VCX1 Vacuolar calcium ion transporter, Candida albicans

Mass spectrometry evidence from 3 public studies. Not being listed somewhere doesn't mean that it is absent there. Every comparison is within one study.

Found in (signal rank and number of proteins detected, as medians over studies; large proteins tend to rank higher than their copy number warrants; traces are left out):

- cultured cells — rank 2200 of 3800 (2 studies, 2100 to 2300)
- bone marrow-derived macrophages (Mus musculus with Candida albicans) — rank 5700 of 9300 (1 study)

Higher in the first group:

- Candida albicans SC5314 cells; Lee medium vs YNB minimal medium: 5.6× (n=4)